## BT_1118 SusD homolog in Bacteroides thetaiotaomicron

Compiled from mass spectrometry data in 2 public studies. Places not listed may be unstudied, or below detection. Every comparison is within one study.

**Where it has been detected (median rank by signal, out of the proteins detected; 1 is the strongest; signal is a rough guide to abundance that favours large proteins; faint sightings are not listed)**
cultured cells  no. 1400 of 2200 (1 study)

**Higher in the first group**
glucose-6-phosphate dehydrogenase (BT1221) deletion vs wild type — outer membrane vesicles from cultures of Bacteroides thetaiotaomicron VPI-5482 — 2× (n=5)
BT1221 (G6PDH) deletion vs wild type — whole cells of Bacteroides thetaiotaomicron VPI-5482 — 2.2× (n=6)
rokA (glucokinase) deletion vs wild type — whole cells of Bacteroides thetaiotaomicron VPI-5482 — 1.9× (n=5)

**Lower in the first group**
ppGpp0 in rokA deletion vs rokA deletion alone — whole cells of Bacteroides thetaiotaomicron VPI-5482 — 1.6× (n=5)